== Streptococcus pneumoniae Large ribosomal subunit protein uL4 (rplD) ==

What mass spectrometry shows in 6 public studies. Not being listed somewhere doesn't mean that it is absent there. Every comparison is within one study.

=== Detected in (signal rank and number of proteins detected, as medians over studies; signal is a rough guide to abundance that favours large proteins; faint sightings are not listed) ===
cultured cells | rank 23 of 1100 (4 studies, 17 to 65)

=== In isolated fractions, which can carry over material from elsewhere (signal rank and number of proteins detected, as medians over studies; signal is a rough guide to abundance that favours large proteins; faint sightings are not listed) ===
cultured cells, cell surface | rank 38 of 150 (1 study)
cultured cells, extracellular vesicles | rank 190 of 660 (1 study)